**Sus scrofa NGEF – Ephexin-1 isoform 2**

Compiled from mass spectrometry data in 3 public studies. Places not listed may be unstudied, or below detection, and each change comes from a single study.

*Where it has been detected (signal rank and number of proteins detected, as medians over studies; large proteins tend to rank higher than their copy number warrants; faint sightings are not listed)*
- caudate nucleus [#710 of 5100 (1 study)]
- cerebral cortex [#1300 of 4600 (1 study)]
- duodenum [#2200 of 3500 (1 study)]
- jejunum [#2400 of 3500 (1 study)]
- liver [#3500 of 5600 (1 study)]